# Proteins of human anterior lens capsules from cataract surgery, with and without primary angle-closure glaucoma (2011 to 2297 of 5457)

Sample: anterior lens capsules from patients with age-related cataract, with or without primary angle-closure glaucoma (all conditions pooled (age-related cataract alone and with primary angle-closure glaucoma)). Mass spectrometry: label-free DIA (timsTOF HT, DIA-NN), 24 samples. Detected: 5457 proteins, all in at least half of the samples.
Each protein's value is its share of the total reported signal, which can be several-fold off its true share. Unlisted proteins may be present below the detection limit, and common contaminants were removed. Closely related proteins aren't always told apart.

Rank,Gene,Accession,Name,Share (ppm),Seen in
2011,SLC35A4,L0R6Q1,SLC35A4 upstream open reading frame protein,48,24/24
2012,MRPL1,Q9BYD6,Large ribosomal subunit protein uL1m,48,22/24
2013,WNT5A,P41221,Protein Wnt-5a,48,24/24
2014,UCHL5,Q9Y5K5,Ubiquitin carboxyl-terminal hydrolase isozyme L5,48,24/24
2015,BICD1,Q96G01,Protein bicaudal D homolog 1,48,18/24
2016,LRRFIP1,Q32MZ4,Leucine-rich repeat flightless-interacting protein 1,48,24/24
2017,CMBL,Q96DG6,Carboxymethylenebutenolidase homolog,48,24/24
2018,PAK2,Q13177,Serine/threonine-protein kinase PAK 2,48,24/24
2019,SERPINA6,P08185,Corticosteroid-binding globulin,48,23/24
2020,WBP2,Q969T9,WW domain-binding protein 2,48,24/24
2021,RAD50,Q92878,DNA repair protein RAD50,48,24/24
2022,ATP2B1,P20020,Plasma membrane calcium-transporting ATPase 1,48,24/24
2023,FN3K,Q9H479,Fructosamine-3-kinase,48,24/24
2024,EMD,P50402,Emerin,48,24/24
2025,SNX27,Q96L92,Sorting nexin-27,48,24/24
2026,MBNL1,Q9NR56,Muscleblind-like protein 1,48,24/24
2027,ABCE1,P61221,ATP-binding cassette sub-family E member 1,48,24/24
2028,CYRIB,Q9NUQ9,CYFIP-related Rac1 interactor B,48,24/24
2029,CHKB,Q9Y259,Choline/ethanolamine kinase,48,17/24
2030,HK2,P52789,Hexokinase-2,48,24/24
2031,PFDN6,O15212,Prefoldin subunit 6,48,24/24
2032,ERMP1,Q7Z2K6,Endoplasmic reticulum metallopeptidase 1,48,24/24
2033,EHD4,Q9H223,EH domain-containing protein 4,48,24/24
2034,PDCD10,Q9BUL8,Programmed cell death protein 10,48,24/24
2035,PCYOX1L,Q8NBM8,Prenylcysteine oxidase 1-like,47,24/24
2036,PPM1F,P49593,Protein phosphatase 1F,47,24/24
2037,C1QBP,Q07021,"Complement component 1 Q subcomponent-binding protein, mitochondrial",47,24/24
2038,ADRM1,Q16186,Proteasomal ubiquitin receptor ADRM1,47,24/24
2039,CRTAC1,Q9NQ79,Cartilage acidic protein 1,47,24/24
2040,DUSP3,P51452,Dual specificity protein phosphatase 3,47,24/24
2041,PCK2,Q16822,"Phosphoenolpyruvate carboxykinase [GTP], mitochondrial",47,24/24
2042,MYO1D,O94832,Unconventional myosin-Id,47,24/24
2043,TMPO,P42166,"Lamina-associated polypeptide 2, isoform alpha",47,24/24
2044,ZFR,Q96KR1,Zinc finger RNA-binding protein,47,24/24
2045,DYNC1LI1,Q9Y6G9,Cytoplasmic dynein 1 light intermediate chain 1,47,24/24
2046,IGLV1-47,P01700,Immunoglobulin lambda variable 1-47,47,24/24
2047,PPP1CC,P36873,Serine/threonine-protein phosphatase PP1-gamma catalytic subunit,47,24/24
2048,RHEB,Q15382,GTP-binding protein Rheb,47,24/24
2049,GOLGA4,Q13439,Golgin subfamily A member 4,47,24/24
2050,DNAJB11,Q9UBS4,DnaJ homolog subfamily B member 11,47,24/24
2051,VBP1,P61758,Prefoldin subunit 3,47,24/24
2052,NOP56,O00567,Nucleolar protein 56,47,24/24
2053,RGN,Q15493,Regucalcin,47,24/24
2054,MRPL45,Q9BRJ2,Large ribosomal subunit protein mL45,47,24/24
2055,HSPB8,Q9UJY1,Heat shock protein beta-8,47,24/24
2056,TPP2,P29144,Tripeptidyl-peptidase 2,47,24/24
2057,ZNF207,O43670,BUB3-interacting and GLEBS motif-containing protein ZNF207,47,24/24
2058,MRPS6,P82932,Small ribosomal subunit protein bS6m,47,24/24
2059,ADD1,P35611,Alpha-adducin,47,24/24
2060,ALG2,Q9H553,"Alpha-1,3/1,6-mannosyltransferase ALG2",47,24/24
2061,NDUFB1,O75438,NADH dehydrogenase [ubiquinone] 1 beta subcomplex subunit 1,47,24/24
2062,TREX1,Q9NSU2,Three-prime repair exonuclease 1,47,24/24
2063,ADAMTS16,Q8TE57,A disintegrin and metalloproteinase with thrombospondin motifs 16,47,23/24
2064,DCTN4,Q9UJW0,Dynactin subunit 4,47,24/24
2065,CD2BP2,O95400,CD2 antigen cytoplasmic tail-binding protein 2,47,24/24
2066,PEF1,Q9UBV8,Peflin,47,24/24
2067,RHOT1,Q8IXI2,Mitochondrial Rho GTPase 1,47,24/24
2068,GALE,Q14376,UDP-glucose 4-epimerase,46,24/24
2069,ROMO1,P60602,Reactive oxygen species modulator 1,46,22/24
2070,SVIL,O95425,Supervillin,46,24/24
2071,COMMD3,Q9UBI1,COMM domain-containing protein 3,46,24/24
2072,USP24,Q9UPU5,Ubiquitin carboxyl-terminal hydrolase 24,46,24/24
2073,NUDT21,O43809,Cleavage and polyadenylation specificity factor subunit 5,46,24/24
2074,DHCR7,Q9UBM7,7-dehydrocholesterol reductase,46,24/24
2075,RRAS,P10301,Ras-related protein R-Ras,46,24/24
2076,THRAP3,Q9Y2W1,Thyroid hormone receptor-associated protein 3,46,24/24
2077,CUL2,Q13617,Cullin-2,46,24/24
2078,GCHFR,P30047,GTP cyclohydrolase 1 feedback regulatory protein,46,24/24
2079,VAC14,Q08AM6,Protein VAC14 homolog,46,24/24
2080,CNBP,P62633,CCHC-type zinc finger nucleic acid binding protein,46,24/24
2081,BAX,Q07812,Apoptosis regulator BAX,46,24/24
2082,CRKL,P46109,Crk-like protein,46,24/24
2083,TK2,O00142,"Thymidine kinase 2, mitochondrial",46,24/24
2084,CHMP3,Q9Y3E7,Charged multivesicular body protein 3,46,24/24
2085,UBXN1,Q04323,UBX domain-containing protein 1,46,24/24
2086,PSPH,P78330,Phosphoserine phosphatase,46,24/24
2087,MFF,Q9GZY8,Mitochondrial fission factor,46,24/24
2088,RFK,Q969G6,Riboflavin kinase,46,24/24
2089,MRPL19,P49406,Large ribosomal subunit protein bL19m,46,24/24
2090,PGP,A6NDG6,Glycerol-3-phosphate phosphatase,46,24/24
2091,SPCS3,P61009,Signal peptidase complex subunit 3,46,24/24
2092,UBXN4,Q92575,UBX domain-containing protein 4,46,24/24
2093,DLG2,Q15700,Disks large homolog 2,46,20/24
2094,CDC42BPA,Q5VT25,Serine/threonine-protein kinase MRCK alpha,46,24/24
2095,VTA1,Q9NP79,Vacuolar protein sorting-associated protein VTA1 homolog,46,24/24
2096,CWC15,Q9P013,Spliceosome-associated protein CWC15 homolog,46,19/24
2097,IBA57,Q5T440,"Iron-sulfur cluster assembly factor IBA57, mitochondrial",46,24/24
2098,C7,P10643,Complement component C7,45,23/24
2099,TUBGCP3,Q96CW5,Gamma-tubulin complex component 3,45,24/24
2100,CBR4,Q8N4T8,3-oxoacyl-[acyl-carrier-protein] reductase,45,24/24
2101,ADPRS,Q9NX46,ADP-ribosylhydrolase ARH3,45,24/24
2102,MAT2B,Q9NZL9,Methionine adenosyltransferase 2 subunit beta,45,24/24
2103,NDUFS6,O75380,"NADH dehydrogenase [ubiquinone] iron-sulfur protein 6, mitochondrial",45,24/24
2104,ILK,Q13418,Scaffold protein ILK,45,24/24
2105,GNAQ,P50148,Guanine nucleotide-binding protein G(q) subunit alpha,45,24/24
2106,CLNS1A,P54105,Methylosome subunit pICln,45,24/24
2107,CDC42EP1,Q00587,Cdc42 effector protein 1,45,24/24
2108,AP1S1,P61966,AP-1 complex subunit sigma-1A,45,24/24
2109,STX12,Q86Y82,Syntaxin-12,45,24/24
2110,HEPH,Q9BQS7,Hephaestin,45,23/24
2111,COPE,O14579,Coatomer subunit epsilon,45,24/24
2112,PCSK5,Q92824,Proprotein convertase subtilisin/kexin type 5,45,24/24
2113,NIT1,Q86X76,Deaminated glutathione amidase,45,24/24
2114,SUMO1,P63165,Small ubiquitin-related modifier 1,45,24/24
2115,SKIC2,Q15477,Superkiller complex protein 2,45,24/24
2116,NRDC,O43847,Nardilysin,45,24/24
2117,GCLM,P48507,Glutamate--cysteine ligase regulatory subunit,45,24/24
2118,PPP5C,P53041,Serine/threonine-protein phosphatase 5,45,24/24
2119,CKMT1A,P12532,"Creatine kinase U-type, mitochondrial",45,24/24
2120,TIMM44,O43615,Mitochondrial import inner membrane translocase subunit TIM44,45,24/24
2121,WASHC4,Q2M389,WASH complex subunit 4,45,24/24
2122,TNS1,Q9HBL0,Tensin-1,45,24/24
2123,POLDIP3,Q9BY77,Polymerase delta-interacting protein 3,45,24/24
2124,MRPL39,Q9NYK5,Large ribosomal subunit protein mL39,45,24/24
2125,FUNDC1,Q8IVP5,FUN14 domain-containing protein 1,45,19/24
2126,PI4KA,P42356,Phosphatidylinositol 4-kinase alpha,45,24/24
2127,PPP3CB,P16298,Serine/threonine-protein phosphatase 2B catalytic subunit beta isoform,45,24/24
2128,BDH1,Q02338,"D-beta-hydroxybutyrate dehydrogenase, mitochondrial",45,24/24
2129,LPCAT2,Q7L5N7,Lysophosphatidylcholine acyltransferase 2,45,24/24
2130,GRB2,P62993,Growth factor receptor-bound protein 2,45,24/24
2131,ARMC1,Q9NVT9,Armadillo repeat-containing protein 1,45,24/24
2132,PKP4,Q99569,Plakophilin-4,45,24/24
2133,SOSTDC1,Q6X4U4,Sclerostin domain-containing protein 1,44,23/24
2134,FAHD2A,Q96GK7,"Oxaloacetate tautomerase FAHD2A, mitochondrial",44,24/24
2135,NUCB2,P80303,Nucleobindin-2,44,19/24
2136,MAGI1,Q96QZ7,"Membrane-associated guanylate kinase, WW and PDZ domain-containing protein 1",44,24/24
2137,TMEM143,Q96AN5,Transmembrane protein 143,44,18/24
2138,EHHADH,Q08426,Peroxisomal bifunctional enzyme,44,23/24
2139,D2HGDH,Q8N465,"D-2-hydroxyglutarate dehydrogenase, mitochondrial",44,23/24
2140,COPS7A,Q9UBW8,COP9 signalosome complex subunit 7a,44,24/24
2141,DHRS11,Q6UWP2,Dehydrogenase/reductase SDR family member 11,44,22/24
2142,LMAN2L,Q9H0V9,VIP36-like protein,44,24/24
2143,POGLUT1,Q8NBL1,Protein O-glucosyltransferase 1,44,24/24
2144,GPX8,Q8TED1,Probable glutathione peroxidase 8,44,24/24
2145,RIC8A,Q9NPQ8,Chaperone Ric-8A,44,24/24
2146,TRA2A,Q13595,Transformer-2 protein homolog alpha,44,24/24
2147,DHRS7,Q9Y394,Dehydrogenase/reductase SDR family member 7,44,24/24
2148,CPZ,Q66K79,Carboxypeptidase Z,44,24/24
2149,HDGFL3,Q9Y3E1,Hepatoma-derived growth factor-related protein 3,44,24/24
2150,AGT,P01019,Angiotensinogen,44,24/24
2151,DIABLO,Q9NR28,Diablo IAP-binding mitochondrial protein,44,24/24
2152,TCEA1,P23193,Transcription elongation factor A protein 1,44,24/24
2153,ITGAV,P06756,Integrin alpha-V,44,24/24
2154,C11orf68,Q9H3H3,UPF0696 protein C11orf68,44,24/24
2155,MRPS23,Q9Y3D9,Small ribosomal subunit protein mS23,44,24/24
2156,ACBD5,Q5T8D3,Acyl-CoA-binding domain-containing protein 5,44,22/24
2157,ITGB4,P16144,Integrin beta-4,44,24/24
2158,CSTF3,Q12996,Cleavage stimulation factor subunit 3,44,24/24
2159,TEX10,Q9NXF1,Testis-expressed protein 10,44,19/24
2160,UPF1,Q92900,Regulator of nonsense transcripts 1,44,24/24
2161,RCC1,P18754,Regulator of chromosome condensation,44,24/24
2162,BAIAP2,Q9UQB8,BAR/IMD domain-containing adapter protein 2,44,24/24
2163,PRKAA1,Q13131,5'-AMP-activated protein kinase catalytic subunit alpha-1,44,24/24
2164,MRE11,P49959,Double-strand break repair protein MRE11,44,24/24
2165,NHERF1,O14745,Na(+)/H(+) exchange regulatory cofactor NHE-RF1,44,24/24
2166,NUCB1,Q02818,Nucleobindin-1,43,24/24
2167,USP7,Q93009,Ubiquitin carboxyl-terminal hydrolase 7,43,24/24
2168,PPM1A,P35813,Protein phosphatase 1A,43,24/24
2169,IDE,P14735,Insulin-degrading enzyme,43,24/24
2170,YBX3,P16989,Y-box-binding protein 3,43,24/24
2171,SEPTIN10,Q9P0V9,Septin-10,43,24/24
2172,PTER,Q96BW5,N-acetyltaurine hydrolase,43,24/24
2173,LYRM4,Q9HD34,LYR motif-containing protein 4,43,24/24
2174,LNPEP,Q9UIQ6,Leucyl-cystinyl aminopeptidase,43,24/24
2175,CD81,P60033,CD81 antigen,43,24/24
2176,ATP6V1H,Q9UI12,V-type proton ATPase subunit H,43,24/24
2177,TIMM50,Q3ZCQ8,Mitochondrial import inner membrane translocase subunit TIM50,43,22/24
2178,NHLRC2,Q8NBF2,NHL repeat-containing protein 2,43,24/24
2179,THYN1,Q9P016,Thymocyte nuclear protein 1,43,24/24
2180,RNASE4,P34096,Ribonuclease 4,43,24/24
2181,TTLL12,Q14166,Tubulin--tyrosine ligase-like protein 12,43,24/24
2182,FUBP3,Q96I24,Far upstream element-binding protein 3,43,24/24
2183,SCUBE3,Q8IX30,"Signal peptide, CUB and EGF-like domain-containing protein 3",43,23/24
2184,NUP210,Q8TEM1,Nuclear pore membrane glycoprotein 210,43,24/24
2185,SUMF2,Q8NBJ7,Inactive C-alpha-formylglycine-generating enzyme 2,43,24/24
2186,FLII,Q13045,Protein flightless-1 homolog,43,24/24
2187,OPTN,Q96CV9,Optineurin,43,24/24
2188,EXOC2,Q96KP1,Exocyst complex component 2,43,24/24
2189,GSPT2,Q8IYD1,Eukaryotic peptide chain release factor GTP-binding subunit ERF3B,43,24/24
2190,PPP6C,O00743,Serine/threonine-protein phosphatase 6 catalytic subunit,43,24/24
2191,QSOX1,O00391,Sulfhydryl oxidase 1,43,24/24
2192,UBE4A,Q14139,Ubiquitin conjugation factor E4 A,43,24/24
2193,DPY19L1,Q2PZI1,Protein C-mannosyl-transferase DPY19L1,43,24/24
2194,IGSF3,O75054,Immunoglobulin superfamily member 3,43,24/24
2195,PGLYRP2,Q96PD5,N-acetylmuramoyl-L-alanine amidase,43,24/24
2196,PI4K2A,Q9BTU6,Phosphatidylinositol 4-kinase type 2-alpha,43,24/24
2197,UBE2K,P61086,Ubiquitin-conjugating enzyme E2 K,43,24/24
2198,LONP1,P36776,"Lon protease homolog, mitochondrial",43,24/24
2199,SORBS1,Q9BX66,Sorbin and SH3 domain-containing protein 1,43,24/24
2200,CRK,P46108,Adapter molecule crk,43,24/24
2201,CHMP1B,Q7LBR1,Charged multivesicular body protein 1b,43,24/24
2202,EIF1AX,P47813,"Eukaryotic translation initiation factor 1A, X-chromosomal",43,20/24
2203,EZR,P15311,Ezrin,43,24/24
2204,KANK2,Q63ZY3,KN motif and ankyrin repeat domain-containing protein 2,43,24/24
2205,COL12A1,Q99715,Collagen alpha-1(XII) chain,43,15/24
2206,PARVA,Q9NVD7,Alpha-parvin,43,24/24
2207,SPAG9,O60271,C-Jun-amino-terminal kinase-interacting protein 4,43,24/24
2208,PARD6G,Q9BYG4,Partitioning defective 6 homolog gamma,42,24/24
2209,PIP4K2A,P48426,Phosphatidylinositol 5-phosphate 4-kinase type-2 alpha,42,23/24
2210,NUP205,Q92621,Nuclear pore complex protein Nup205,42,24/24
2211,HCFC1,P51610,Host cell factor 1,42,24/24
2212,ACTL6A,O96019,Actin-like protein 6A,42,24/24
2213,SF3B2,Q13435,Splicing factor 3B subunit 2,42,24/24
2214,CERS2,Q96G23,Ceramide synthase 2,42,24/24
2215,ACAD8,Q9UKU7,"Isobutyryl-CoA dehydrogenase, mitochondrial",42,24/24
2216,PPBP,P02775,Platelet basic protein,42,22/24
2217,THNSL1,Q8IYQ7,Threonine synthase-like 1,42,24/24
2218,THSD4,Q6ZMP0,Thrombospondin type-1 domain-containing protein 4,42,24/24
2219,PITPNB,P48739,Phosphatidylinositol transfer protein beta isoform,42,24/24
2220,NAT14,Q8WUY8,Probable N-acetyltransferase 14,42,24/24
2221,MCCC2,Q9HCC0,"Methylcrotonoyl-CoA carboxylase beta chain, mitochondrial",42,24/24
2222,COA6,Q5JTJ3,Cytochrome c oxidase assembly factor 6 homolog,42,23/24
2223,LUC7L2,Q9Y383,Putative RNA-binding protein Luc7-like 2,42,24/24
2224,HSPB3,Q12988,Heat shock protein beta-3,42,24/24
2225,FAM98B,Q52LJ0,Protein FAM98B,42,24/24
2226,RBBP4,Q09028,Histone-binding protein RBBP4,42,24/24
2227,PPIH,O43447,Peptidyl-prolyl cis-trans isomerase H,42,24/24
2228,ARHGAP17,Q68EM7,Rho GTPase-activating protein 17,42,24/24
2229,SEPHS1,P49903,"Selenide, water dikinase 1",42,24/24
2230,MTDH,Q86UE4,Protein LYRIC,42,24/24
2231,FRYL,O94915,Protein furry homolog-like,42,24/24
2232,QNG1,Q5T6V5,Queuosine 5'-phosphate N-glycosylase/hydrolase,42,24/24
2233,SDR39U1,Q9NRG7,Epimerase family protein SDR39U1,42,24/24
2234,NFS1,Q9Y697,Cysteine desulfurase,42,24/24
2235,MRPS22,P82650,Small ribosomal subunit protein mS22,42,24/24
2236,ATG4B,Q9Y4P1,Cysteine protease ATG4B,42,24/24
2237,AQR,O60306,RNA helicase aquarius,42,24/24
2238,STS,P08842,Steryl-sulfatase,42,24/24
2239,APOL2,Q9BQE5,Apolipoprotein L2,42,24/24
2240,PRKAA2,P54646,5'-AMP-activated protein kinase catalytic subunit alpha-2,42,24/24
2241,KPNA6,O60684,Importin subunit alpha-7,42,24/24
2242,YARS1,P54577,"Tyrosine--tRNA ligase, cytoplasmic",42,24/24
2243,DMTN,Q08495,Dematin,42,24/24
2244,ELP1,O95163,Elongator complex protein 1,42,24/24
2245,EIF1,P41567,Eukaryotic translation initiation factor 1,42,24/24
2246,ACTR10,Q9NZ32,Actin-related protein 10,42,24/24
2247,WNT6,Q9Y6F9,Protein Wnt-6,42,22/24
2248,ERI3,O43414,ERI1 exoribonuclease 3,42,24/24
2249,ERV3-1,Q14264,Endogenous retrovirus group 3 member 1 Env polyprotein,42,19/24
2250,OBSL1,O75147,Obscurin-like protein 1,42,21/24
2251,COASY,Q13057,Bifunctional coenzyme A synthase,42,24/24
2252,ALDH1L2,Q3SY69,Mitochondrial 10-formyltetrahydrofolate dehydrogenase,42,24/24
2253,TIMM23,O14925,Mitochondrial import inner membrane translocase subunit Tim23,42,24/24
2254,HSD17B11,Q8NBQ5,Estradiol 17-beta-dehydrogenase 11,42,24/24
2255,CLASP1,Q7Z460,CLIP-associating protein 1,41,24/24
2256,AS3MT,Q9HBK9,Arsenite methyltransferase,41,24/24
2257,SGTA,O43765,Small glutamine-rich tetratricopeptide repeat-containing protein alpha,41,24/24
2258,EXOC3,O60645,Exocyst complex component 3,41,24/24
2259,CCAR2,Q8N163,Cell cycle and apoptosis regulator protein 2,41,24/24
2260,MT-ATP8,P03928,ATP synthase F(0) complex subunit 8,41,23/24
2261,DNM3,Q9UQ16,Dynamin-3,41,20/24
2262,ACSS3,Q9H6R3,"Acyl-CoA synthetase short-chain family member 3, mitochondrial",41,24/24
2263,CDC5L,Q99459,Cell division cycle 5-like protein,41,24/24
2264,PRKAR1A,P10644,cAMP-dependent protein kinase type I-alpha regulatory subunit,41,24/24
2265,HDGFL2,Q7Z4V5,Hepatoma-derived growth factor-related protein 2,41,23/24
2266,WNT2B,Q93097,Protein Wnt-2b,41,23/24
2267,RABIF,P47224,Guanine nucleotide exchange factor MSS4,41,24/24
2268,GMDS,O60547,"GDP-mannose 4,6 dehydratase",41,24/24
2269,LDAH,Q9H6V9,Lipid droplet-associated hydrolase,41,24/24
2270,RBP4,P02753,Retinol-binding protein 4,41,23/24
2271,CFAP20,Q9Y6A4,Cilia- and flagella-associated protein 20,41,24/24
2272,MGME1,Q9BQP7,Mitochondrial genome maintenance exonuclease 1,41,24/24
2273,ABLIM1,O14639,Actin-binding LIM protein 1,41,24/24
2274,RBM4,Q9BWF3,RNA-binding protein 4,41,24/24
2275,TXNDC12,O95881,Thioredoxin domain-containing protein 12,41,24/24
2276,ARFGEF1,Q9Y6D6,Brefeldin A-inhibited guanine nucleotide-exchange protein 1,41,24/24
2277,FGF2,P09038,Fibroblast growth factor 2,41,24/24
2278,GCA,P28676,Grancalcin,41,24/24
2279,NUP133,Q8WUM0,Nuclear pore complex protein Nup133,41,24/24
2280,STAT1,P42224,Signal transducer and activator of transcription 1-alpha/beta,41,24/24
2281,MPRIP,Q6WCQ1,Myosin phosphatase Rho-interacting protein,41,24/24
2282,EMC2,Q15006,ER membrane protein complex subunit 2,41,24/24
2283,TM9SF2,Q99805,Transmembrane 9 superfamily member 2,41,24/24
2284,NAGA,P17050,Alpha-N-acetylgalactosaminidase,40,24/24
2285,NUP50,Q9UKX7,Nuclear pore complex protein Nup50,40,23/24
2286,PPP1R21,Q6ZMI0,Protein phosphatase 1 regulatory subunit 21,40,24/24
2287,SLC25A25,Q6KCM7,Mitochondrial adenyl nucleotide antiporter SLC25A25,40,24/24
2288,PIR,O00625,Pirin,40,24/24
2289,IGLV7-46/IGLV7-43,A0A075B6I9,Immunoglobulin lambda variable 7-46,40,23/24
2290,PUF60,Q9UHX1,Poly(U)-binding-splicing factor PUF60,40,24/24
2291,LIMS1,P48059,LIM and senescent cell antigen-like-containing domain protein 1,40,24/24
2292,RSU1,Q15404,Ras suppressor protein 1,40,24/24
2293,TSKU,Q8WUA8,Tsukushi,40,24/24
2294,TAF15,Q92804,TATA-binding protein-associated factor 2N,40,23/24
2295,SEC23IP,Q9Y6Y8,SEC23-interacting protein,40,24/24
2296,GEMIN5,Q8TEQ6,Gem-associated protein 5,40,24/24
2297,MAP1S,Q66K74,Microtubule-associated protein 1S,40,24/24